Trypanosoma cruzi TCDM_04469 Phosphoglycerate kinase

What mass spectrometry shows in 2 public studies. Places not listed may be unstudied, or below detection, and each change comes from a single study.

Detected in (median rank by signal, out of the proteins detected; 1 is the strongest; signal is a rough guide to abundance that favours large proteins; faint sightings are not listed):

cultured cells  no. 1400 of 3400 (2 studies, 1100 to 1800)

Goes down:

Trypanosoma cruzi Sylvio X10 metacyclic trypomastigotes purified from culture vs Trypanosoma cruzi Sylvio X10 epimastigotes from axenic culture | metacyclic trypomastigotes vs epimastigotes | 2.3x (n=4)
Trypanosoma cruzi Sylvio X10 amastigotes purified from infected H9-C2 cardiomyocyte cultures vs Trypanosoma cruzi Sylvio X10 epimastigotes from axenic culture | amastigotes vs epimastigotes | 3x (n=4)
Trypanosoma cruzi Sylvio X10 cell culture-derived trypomastigotes from infected H9-C2 cardiomyocyte cultures vs Trypanosoma cruzi Sylvio X10 epimastigotes from axenic culture | cell-derived trypomastigotes vs epimastigotes | 2.1x (n=4)